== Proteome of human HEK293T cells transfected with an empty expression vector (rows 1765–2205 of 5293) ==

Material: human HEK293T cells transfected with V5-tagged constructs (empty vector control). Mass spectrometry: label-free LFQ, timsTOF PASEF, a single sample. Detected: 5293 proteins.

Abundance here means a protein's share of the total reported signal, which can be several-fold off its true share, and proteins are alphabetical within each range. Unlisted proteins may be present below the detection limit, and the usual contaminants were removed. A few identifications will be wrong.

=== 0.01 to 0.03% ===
L-aminoadipate-semialdehyde dehydrogenase-phosphopantetheinyl transferase (AASDHPPT)
Acyl-CoA dehydrogenase family member 11 (ACAD11)
Cytoplasmic aconitate hydratase (ACO1)
Actin-like protein 6A (ACTL6A)
Acireductone dioxygenase (ADI1)
Activity-dependent neuroprotector homeobox protein (ADNP)
ADP-ribosylhydrolase ARH3 (ADPRS)
1-acyl-sn-glycerol-3-phosphate acyltransferase alpha (AGPAT1)
GTP:AMP phosphotransferase AK3, mitochondrial (AK3)
Aldehyde dehydrogenase family 3 member A2 (ALDH3A2)
Succinate-semialdehyde dehydrogenase, mitochondrial (ALDH5A1)
Dolichyl pyrophosphate Man9GlcNAc2 alpha-1,3-glucosyltransferase (ALG6)
Ankyrin repeat domain-containing protein 17 (ANKRD17)
Arfaptin-1 (ARFIP1)
ADP-ribosylation factor-like protein 3 (ARL3)
Damage-control phosphatase ARMT1 (ARMT1)
Activating signal cointegrator 1 complex subunit 2 (ASCC2)
Plasma membrane calcium-transporting ATPase 4 (ATP2B4)
V-type proton ATPase subunit S1 (ATP6AP1)
Renin receptor (ATP6AP2)
Lipid droplet-regulating VLDL assembly factor AUP1 (AUP1)
Beta-1,3-glucosyltransferase (B3GLCT)
Bromodomain adjacent to zinc finger domain protein 1A (BAZ1A)
Branched-chain-amino-acid aminotransferase, mitochondrial (BCAT2)
Myc box-dependent-interacting protein 1 (BIN1)
Polycomb complex protein BMI-1 (BMI1)
Nucleosome-remodeling factor subunit BPTF (BPTF)
Bromodomain-containing protein 3 (BRD3)
eIF5-mimic protein 1 (BZW2)
Probable cysteine--tRNA ligase, mitochondrial (CARS2)
Catalase (CAT)
Coiled-coil domain-containing protein 134 (CCDC134)
Cyclin-K (CCNK)
Cyclin-T1 (CCNT1)
CD276 antigen (CD276)
Cadherin-2 (CDH2)
Centrosomal protein of 170 kDa (CEP170)
Mitochondrial intermembrane space import and assembly protein 40 (CHCHD4)
Chromodomain-helicase-DNA-binding protein 1 (CHD1)
Protein cholesin (CHLSN)
Anamorsin (CIAPIN1)
Cold-inducible RNA-binding protein (CIRBP)
CLIP-associating protein 2 (CLASP2)
Mitochondrial disaggregase (CLPB)
Conserved oligomeric Golgi complex subunit 7 (COG7)
Coatomer subunit zeta-1 (COPZ1)
Coronin-1C (CORO1C)
Heme A synthase COX15 (COX15)
Cleavage and polyadenylation specificity factor subunit 3 (CPSF3)
Cleavage and polyadenylation specificity factor subunit 4 (CPSF4)
Carnitine O-acetyltransferase (CRAT)
Cytokine receptor-like factor 3 (CRLF3)
Crooked neck-like protein 1 (CRNKL1)
Cullin-5 (CUL5)
Spliceosome-associated protein CWC15 homolog (CWC15)
Pre-mRNA-splicing factor CWC22 homolog (CWC22)
CWF19-like protein 1 (CWF19L1)
Lipoamide acyltransferase component of branched-chain alpha-keto acid dehydrogenase complex, mitochondrial (DBT)
DNA damage-binding protein 1 (DDB1)
Probable ATP-dependent RNA helicase DDX10 (DDX10)
ATP-dependent RNA helicase DDX24 (DDX24)
ATP-dependent RNA helicase DDX55 (DDX55)
Sphingolipid delta(4)-desaturase DES1 (DEGS1)
Protein DEK (DEK)
Delta(24)-sterol reductase (DHCR24)
Dehydrogenase/reductase SDR family member 7B (DHRS7B)
ATP-dependent RNA helicase DHX29 (DHX29)
Pre-mRNA-splicing factor ATP-dependent RNA helicase PRP16 (DHX38)
DnaJ homolog subfamily A member 2 (DNAJA2)
DnaJ homolog subfamily C member 10 (DNAJC10)
Dolichol-phosphate mannosyltransferase subunit 1 (DPM1)
Dynein light chain roadblock-type 1 (DYNLRB1)
Early endosome antigen 1 (EEA1)
EF-hand domain-containing protein D2 (EFHD2/EFHD1)
Eukaryotic translation initiation factor 2A (EIF2A)
Eukaryotic translation initiation factor 2 subunit 2 (EIF2S2)
Elongin-B (ELOB)
Endoplasmic reticulum-Golgi intermediate compartment protein 2 (ERGIC2)
ERI1 exoribonuclease 3 (ERI3)
Exocyst complex component 1 (EXOC1)
Exocyst complex component 4 (EXOC4)
Exocyst complex component 8 (EXOC8)
Exosome complex component RRP41 (EXOSC4)
Exosome complex component RRP42 (EXOSC7)
FAST kinase domain-containing protein 2, mitochondrial (FASTKD2)
Peptidyl-prolyl cis-trans isomerase FKBP8 (FKBP8)
Protein flightless-1 homolog (FLII)
Flotillin-1 (FLOT1)
Forkhead box protein K1 (FOXK1)
FAD-dependent oxidoreductase domain-containing protein 1 (FOXRED1)
Glutaredoxin-related protein 5, mitochondrial (GLRX5)
Mannose-1-phosphate guanylyltransferase regulatory subunit alpha (GMPPA)
Mannose-1-phosphate guanylyltransferase catalytic subunit beta (GMPPB)
Guanine nucleotide-binding protein G(q) subunit alpha (GNAQ)
Golgin subfamily A member 3 (GOLGA3)
Golgi reassembly-stacking protein 2 (GORASP2)
Glycerol-3-phosphate dehydrogenase, mitochondrial (GPD2)
Glycogen synthase kinase-3 alpha (GSK3A)
Glutathione S-transferase Mu 3 (GSTM3)
Transcription initiation factor IIE subunit beta (GTF2E2)
General transcription factor IIF subunit 1 (GTF2F1)
General transcription factor IIF subunit 2 (GTF2F2)
HAUS augmin-like complex subunit 1 (HAUS1)
Holocytochrome c-type synthase (HCCS)
Haloacid dehalogenase-like hydrolase domain-containing protein 3 (HDHD3)
Heme-binding protein 2 (HEBP2)
Beta-hexosaminidase subunit alpha (HEXA)
Protein HGH1 homolog (HGH1)
HLA class I histocompatibility antigen, A alpha chain (HLA-A)
Heterogeneous nuclear ribonucleoprotein L-like (HNRNPLL)
Histone PARylation factor 1 (HPF1)
U3 small nucleolar ribonucleoprotein protein IMP4 (IMP4)
Inositol monophosphatase 1 (IMPA1)
Integrator complex subunit 10 (INTS10)
Integrator complex subunit 4 (INTS4)
Importin-8 (IPO8)
Interferon regulatory factor 2-binding protein 1 (IRF2BP1)
Interferon regulatory factor 2-binding protein 2 (IRF2BP2)
Integrin alpha-5 (ITGA5)
Protein IWS1 homolog (IWS1)
Protein jagunal homolog 1 (JAGN1)
Junction plakoglobin (JUP)
Histone acetyltransferase KAT7 (KAT7)
E3 ubiquitin-protein ligase KCMF1 (KCMF1)
BTB/POZ domain-containing protein KCTD12 (KCTD12)
Kinesin-like protein KIF23 (KIF23)
Histone-lysine N-methyltransferase 2A (KMT2A)
Lysine-rich nucleolar protein 1 (KNOP1)
KRR1 small subunit processome component homolog (KRR1)
Kynurenine--oxoglutarate transaminase 3 (KYAT3)
DNA ligase 3 (LIG3)
Volume-regulated anion channel subunit LRRC8D (LRRC8D)
Protein LTV1 homolog (LTV1)
E3 ubiquitin-protein transferase MAEA (MAEA)
m-AAA protease-interacting protein 1, mitochondrial (MAIP1)
Serine/threonine-protein kinase MARK2 (MARK2)
Muscleblind-like protein 1 (MBNL1)
Mini-chromosome maintenance complex-binding protein (MCMBP)
Enoyl-[acyl-carrier-protein] reductase, mitochondrial (MECR)
Methionine aminopeptidase 2 (METAP2)
Microfibrillar-associated protein 1 (MFAP1)
Transport and Golgi organization protein 1 homolog (MIA3)
E3 ubiquitin-protein ligase Midline-1 (MID1)
Mitochondrial intermediate peptidase (MIPEP)
Malectin (MLEC)
ER membrane protein complex subunit 5 (MMGT1)
Mortality factor 4-like protein 1 (MORF4L1)
Mortality factor 4-like protein 2 (MORF4L2)
Helicase MOV-10 (MOV10)
M-phase phosphoprotein 8 (MPHOSPH8)
Large ribosomal subunit protein uL3m (MRPL3)
Large ribosomal subunit protein bL9m (MRPL9)
Small ribosomal subunit protein mS22 (MRPS22)
NADH-ubiquinone oxidoreductase chain 1 (MT-ND1)
E3 ubiquitin-protein ligase MYCBP2 (MYCBP2)
Unconventional myosin-Va (MYO5A)
N-alpha-acetyltransferase 25, NatB auxiliary subunit (NAA25)
NEDD8-activating enzyme E1 regulatory subunit (NAE1)
Nucleoporin NDC1 (NDC1)
Kinetochore protein NDC80 homolog (NDC80)
NADH dehydrogenase [ubiquinone] 1 alpha subcomplex subunit 10, mitochondrial (NDUFA10)
NADH dehydrogenase [ubiquinone] 1 alpha subcomplex subunit 7 (NDUFA7)
NADH dehydrogenase [ubiquinone] iron-sulfur protein 8, mitochondrial (NDUFS8)
Serine/threonine-protein kinase Nek7 (NEK7)
Neudesin (NENF)
NF-X1-type zinc finger protein NFXL1 (NFXL1)
Nipped-B-like protein (NIPBL)
Protein NipSnap homolog 1 (NIPSNAP1)
Nischarin (NISCH)
Nucleolar complex protein 2 homolog (NOC2L)
Nucleolar protein 8 (NOL8)
NPC intracellular cholesterol transporter 1 (NPC1)
COUP transcription factor 2 (NR2F2)
Nuclear speckle splicing regulatory protein 1 (NSRP1)
tRNA (cytosine(72)-C(5))-methyltransferase NSUN6 (NSUN6)
Iron-sulfur cluster transfer protein NUBPL (NUBPL)
NudC domain-containing protein 1 (NUDCD1)
Nuclear pore complex protein Nup107 (NUP107)
Nucleoporin Nup37 (NUP37)
Nuclear RNA export factor 1 (NXF1)
Opioid growth factor receptor (OGFR)
Prolyl 4-hydroxylase subunit alpha-2 (P4HA2)
Polyadenylate-binding protein-interacting protein 1 (PAIP1)
Serine/threonine-protein kinase PAK 2 (PAK2)
Protein PALS1 (PALS1)
Protein PALS2 (PALS2)
Protein polybromo-1 (PBRM1)
2',5'-phosphodiesterase 12 (PDE12)
PDZ and LIM domain protein 1 (PDLIM1)
Peroxisomal biogenesis factor 3 (PEX3)
Prefoldin subunit 6 (PFDN6)
ATP-dependent 6-phosphofructokinase, liver type (PFKL)
Phosphoacetylglucosamine mutase (PGM3)
1-phosphatidylinositol 4,5-bisphosphate phosphodiesterase gamma-1 (PLCG1)
Pyridoxine-5'-phosphate oxidase (PNPO)
Polyribonucleotide nucleotidyltransferase 1, mitochondrial (PNPT1)
Polymerase delta-interacting protein 3 (POLDIP3)
DNA-directed RNA polymerases I and III subunit RPAC1 (POLR1C)
DNA-directed RNA polymerase I subunit RPA49 (POLR1E)
Serum paraoxonase/arylesterase 2 (PON2)
Peptidyl-prolyl cis-trans isomerase-like 4 (PPIL4)
Serine/threonine-protein phosphatase 1 regulatory subunit 10 (PPP1R10)
Serine/threonine-protein phosphatase 6 regulatory subunit 1 (PPP6R1)
Prolyl endopeptidase-like (PREPL)
Pre-mRNA-splicing factor 38A (PRPF38A)
Protein PRRC2C (PRRC2C)
Peroxiredoxin-like 2A (PRXL2A)
Proteasome assembly chaperone 4 (PSMG4)
Small ribosomal subunit protein mS39 (PTCD3)
Tyrosine-protein phosphatase non-receptor type 1 (PTPN1)
Tyrosine-protein phosphatase non-receptor type 11 (PTPN11)
Putative peptidyl-tRNA hydrolase PTRHD1 (PTRHD1)
Pseudouridylate synthase 1 homolog (PUS1)
Dihydropteridine reductase (QDPR)
Ras-related protein Rab-2A (RAB2A)
RNA-binding protein 10 (RBM10)
RNA-binding protein 12 (RBM12)
Replication factor C subunit 1 (RFC1)
Transforming protein RhoA (RHOA)
Telomere-associated protein RIF1 (RIF1)
Regulator of microtubule dynamics protein 3 (RMDN3)
Ribonuclease T2 (RNASET2)
mRNA cap guanine-N(7) methyltransferase (RNMT)
RNA-binding protein RO60 (RO60)
Large ribosomal subunit protein eL36 (RPL36)
Ribosomal protein S6 kinase alpha-3 (RPS6KA3)
Ribonucleoside-diphosphate reductase large subunit (RRM1)
Ribosomal RNA processing protein 1 homolog A (RRP1)
Protein S100-A11 (S100A11)
Small COPII coat GTPase SAR1B (SAR1B)
NAD(+) hydrolase SARM1 (SARM1)
Protein SCAF11 (SCAF11)
Secernin-1 (SCRN1)
Protein-associating with the carboxyl-terminal domain of ezrin (SCYL3)
Splicing regulator SDE2 (SDE2)
Stromal cell-derived factor 2-like protein 1 (SDF2L1)
Succinate dehydrogenase cytochrome b560 subunit, mitochondrial (SDHC)
Protein transport protein Sec24C (SEC24C)
Sideroflexin-4 (SFXN4)
SAGA-associated factor 29 (SGF29)
Sphingosine-1-phosphate lyase 1 (SGPL1)
Superkiller complex protein 3 (SKIC3)
Solute carrier family 25 member 3 (SLC25A3)
Solute carrier family 2, facilitated glucose transporter member 1 (SLC2A1)
SRSF protein kinase 1 (SRPK1)
Translocon-associated protein subunit alpha (SSR1)
AMSH-like protease (STAMBPL1)
Signal transducer and activator of transcription 1-alpha/beta (STAT1)
Striatin (STRN)
Syntaxin-8 (STX8)
Sulfotransferase 1A3 (SULT1A3/SULT1A4)
TGF-beta-activated kinase 1 and MAP3K7-binding protein 1 (TAB1)
Protein TASOR (TASOR)
TBC1 domain family member 13 (TBC1D13)
F-box-like/WD repeat-containing protein TBL1XR1 (TBL1XR1)
Telomeric repeat-binding factor 2 (TERF2)
Telomeric repeat-binding factor 2-interacting protein 1 (TERF2IP)
Testin (TES)
Tuftelin-interacting protein 11 (TFIP11)
THO complex subunit 7 (THOC7)
Thymocyte nuclear protein 1 (THYN1)
Transmembrane 9 superfamily member 2 (TM9SF2)
Transmembrane emp24 domain-containing protein 3 (TMED3)
Transmembrane protein 43 (TMEM43)
TRAF-type zinc finger domain-containing protein 1 (TRAFD1)
E3 ubiquitin-protein ligase TRIP12 (TRIP12)
tRNA (guanine(26)-N(2))-dimethyltransferase (TRMT1)
Translocator protein (TSPO)
Pre-rRNA-processing protein TSR1 homolog (TSR1)
Tubulin beta-1 chain (TUBB1)
Tubulin gamma-1 chain (TUBG1/TUBG2)
UDP-N-acetylhexosamine pyrophosphorylase (UAP1)
Ubiquilin-4 (UBQLN4)
Ubiquitin-fold modifier 1 (UFM1)
Protein unc-45 homolog A (UNC45A)
Nucleolar pre-ribosomal-associated protein 1 (URB1)
Uroporphyrinogen decarboxylase (UROD)
Ubiquitin carboxyl-terminal hydrolase 48 (USP48)
WD repeat-containing protein 1 (WDR1)
WD repeat-containing protein 5 (WDR5)
Serine/threonine-protein kinase WNK1 (WNK1)
Xaa-Pro aminopeptidase 3 (XPNPEP3)
Zinc finger CCCH domain-containing protein 14 (ZC3H14)
Zinc finger protein 148 (ZNF148)
Zinc finger protein 280C (ZNF280C)
Cytoplasmic 60S subunit biogenesis factor ZNF622 (ZNF622)
Zinc finger protein ZPR1 (ZPR1)

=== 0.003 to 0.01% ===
Aladin (AAAS)
Palmitoyl-protein thioesterase ABHD10, mitochondrial (ABHD10)
Acyl-coenzyme A thioesterase 9, mitochondrial (ACOT9)
Neuroblast differentiation-associated protein AHNAK (AHNAK)
Aminoacyl tRNA synthase complex-interacting multifunctional protein 1 (AIMP1)
Retinal dehydrogenase 2 (ALDH1A2)
Alpha-aminoadipic semialdehyde dehydrogenase (ALDH7A1)
Chitobiosyldiphosphodolichol beta-mannosyltransferase (ALG1)
Anaphase-promoting complex subunit 7 (ANAPC7)
AT-rich interactive domain-containing protein 1B (ARID1B)
PRA1 family protein 3 (ARL6IP5)
ADP-ribosylation factor-like protein 8B (ARL8B/ARL8A)
Actin-related protein 2/3 complex subunit 5-like protein (ARPC5L)
ATPase family AAA domain-containing protein 3A (ATAD3A)
Bcl-2-like protein 13 (BCL2L13)
Mitochondrial chaperone BCS1 (BCS1L)
Baculoviral IAP repeat-containing protein 5 (BIRC5)
Ribosome biogenesis protein BOP1 (BOP1)
Peregrin (BRPF1)
E3 ubiquitin-protein ligase CBL (CBL)
Coiled-coil domain-containing protein 124 (CCDC124)
Coiled-coil domain-containing protein 32 (CCDC32)
Threonylcarbamoyladenosine tRNA methylthiotransferase (CDKAL1)
Centrosomal protein of 131 kDa (CEP131)
Centrin-2 (CETN2)
Cilia- and flagella-associated protein 36 (CFAP36)
Chromatin target of PRMT1 protein (CHTOP)
Cyclin-dependent kinases regulatory subunit 1 (CKS1B)
Lipid scramblase CLPTM1L (CLPTM1L)
COP9 signalosome complex subunit 8 (COPS8)
Cysteine and glycine-rich protein 2 (CSRP2)
RNA polymerase-associated protein CTR9 homolog (CTR9)
NADH-cytochrome b5 reductase 1 (CYB5R1)
Cytoplasmic FMR1-interacting protein 2 (CYFIP2)
Probable ATP-dependent RNA helicase DDX27 (DDX27)
Aspartyl aminopeptidase (DNPEP)
Desmoplakin (DSP)
Dual specificity protein phosphatase 12 (DUSP12)
Translation initiation factor eIF2B subunit beta (EIF2B2)
ELMO domain-containing protein 2 (ELMOD2)
Elongator complex protein 1 (ELP1)
Erlin-1 (ERLIN1)
ERO1-like protein alpha (ERO1A)
Exocyst complex component 2 (EXOC2)
FAS-associated death domain protein (FADD)
Oxaloacetate tautomerase FAHD2A, mitochondrial (FAHD2A)
Fanconi anemia group I protein (FANCI)
Fascin (FSCN1)
Ferritin heavy chain (FTH1)
GTPase-activating protein and VPS9 domain-containing protein 1 (GAPVD1)
H/ACA ribonucleoprotein complex subunit 1 (GAR1)
Golgi-specific brefeldin A-resistance guanine nucleotide exchange factor 1 (GBF1)
Glycine cleavage system H protein, mitochondrial (GCSH)
Guanine nucleotide-binding protein G(i) subunit alpha-3 (GNAI3)
Nucleolar GTP-binding protein 2 (GNL2)
Glycogen [starch] synthase, muscle (GYS1)
HCLS1-associated protein X-1 (HAX1)
Haloacid dehalogenase-like hydrolase domain-containing protein 2 (HDHD2)
Protein Hikeshi (HIKESHI)
Iron-sulfur cluster co-chaperone protein HscB (HSCB)
Heat shock 70 kDa protein 14 (HSPA14)
Insulin-degrading enzyme (IDE)
Intraflagellar transport protein 57 homolog (IFT57)
Scaffold protein ILK (ILK)
Integrator complex subunit 1 (INTS1)
Integrator complex subunit 3 (INTS3)
E3 ubiquitin-protein ligase Itchy homolog (ITCH)
Inosine triphosphate pyrophosphatase (ITPA)
Kinesin-like protein KIF21A (KIF21A)
Ribosomal biogenesis protein LAS1L (LAS1L)
Acyl-protein thioesterase 1 (LYPLA1)
Acyl-protein thioesterase 2 (LYPLA2)
Lysosomal alpha-mannosidase (MAN2B1)
Microtubule-associated protein 1S (MAP1S)
7SK snRNA methylphosphate capping enzyme (MEPCE)
Large ribosomal subunit protein bL32m (MRPL32)
Large ribosomal subunit protein mL45 (MRPL45)
Large ribosomal subunit protein mL49 (MRPL49)
Large ribosomal subunit protein mL53 (MRPL53)
Small ribosomal subunit protein uS3m (MRPS24)
Metaxin-1 (MTX1)
Nuclear receptor coactivator 5 (NCOA5)
Nuclear receptor corepressor 1 (NCOR1)
Complex I intermediate-associated protein 30, mitochondrial (NDUFAF1)
NADH dehydrogenase [ubiquinone] flavoprotein 1, mitochondrial (NDUFV1)
Negative elongation factor C/D (NELFCD)
Omega-amidase NIT2 (NIT2)
Histone-lysine N-methyltransferase NSD2 (NSD2)
5'-nucleotidase domain-containing protein 3 (NT5DC3)
Endonuclease III-like protein 1 (NTHL1)
Cytosolic Fe-S cluster assembly factor NUBP1 (NUBP1)
Nuclear pore complex protein Nup153 (NUP153)
Nucleoredoxin (NXN)
UDP-N-acetylglucosamine--peptide N-acetylglucosaminyltransferase 110 kDa subunit (OGT)
Bifunctional 3'-phosphoadenosine 5'-phosphosulfate synthase 1 (PAPSS1)
Pescadillo homolog (PES1)
6-phosphogluconolactonase (PGLS)
GPI-anchor transamidase component PIGU (PIGU)
Plectin (PLEC)
Procollagen-lysine,2-oxoglutarate 5-dioxygenase 1 (PLOD1)
DNA-directed RNA polymerase II subunit RPB1 (POLR2A)
Protein phosphatase 1F (PPM1F)
Proteasome activator complex subunit 2 (PSME2)
Proteasome assembly chaperone 2 (PSMG2)
Serine/threonine-protein phosphatase 2A activator (PTPA)
Tyrosine-protein phosphatase non-receptor type 13 (PTPN13)
RNA-binding protein 28 (RBM28)
Retinol dehydrogenase 11 (RDH11)
Receptor expression-enhancing protein 6 (REEP6)
RalBP1-associated Eps domain-containing protein 1 (REPS1)
All-trans-retinol 13,14-reductase (RETSAT)
RAB7A-interacting MON1-CCZ1 complex subunit 1 (RIMOC1)
RUN and FYVE domain-containing protein 1 (RUFY1)
Protein SDA1 homolog (SDAD1)
Epimerase family protein SDR39U1 (SDR39U1)
Septin-9 (SEPTIN9)
Splicing factor 3B subunit 6 (SF3B6)
Sedoheptulokinase (SHPK)
Homeobox protein SIX1 (SIX1)
Sorting nexin-9 (SNX9)
Kinetochore protein Spc24 (SPC24)
Signal recognition particle subunit SRP68 (SRP68)
Signal recognition particle receptor subunit beta (SRPRB)
Stromal interaction molecule 1 (STIM1)
Syntaxin-4 (STX4)
Activated RNA polymerase II transcriptional coactivator p15 (SUB1)
Transcription elongation factor SPT6 (SUPT6H)
Deoxyribonuclease TATDN1 (TATDN1)
TBC1 domain family member 4 (TBC1D4)
Tubulin-specific chaperone D (TBCD)
Transcription factor A, mitochondrial (TFAM)
THUMP domain-containing protein 1 (THUMPD1)
Transducin-like enhancer protein 3 (TLE3)
Mechanosensitive cation channel TMEM63B (TMEM63B)
Thioredoxin-related transmembrane protein 4 (TMX4)
E3 ubiquitin/ISG15 ligase TRIM25 (TRIM25)
Pachytene checkpoint protein 2 homolog (TRIP13)
Thiosulfate sulfurtransferase (TST)
Tetratricopeptide repeat protein 4 (TTC4)
Thioredoxin domain-containing protein 17 (TXNDC17)
Ubiquitin-like domain-containing CTD phosphatase 1 (UBLCP1)
E3 ubiquitin-protein ligase UBR4 (UBR4)
UBX domain-containing protein 1 (UBXN1)
Ufm1-specific protease 2 (UFSP2)
Unhealthy ribosome biogenesis protein 2 homolog (URB2)
Ubiquitin carboxyl-terminal hydrolase 15 (USP15)
Small subunit processome component 20 homolog (UTP20)
U3 small nucleolar RNA-associated protein 6 homolog (UTP6)
Valine--tRNA ligase, mitochondrial (VARS2)
Vasodilator-stimulated phosphoprotein (VASP)
WW domain-containing adapter protein with coiled-coil (WAC)
Zinc finger CCCH domain-containing protein 11A (ZC3H11A)
Zinc finger CCCH domain-containing protein 7B (ZC3H7B)
Zinc finger homeobox protein 4 (ZFHX4)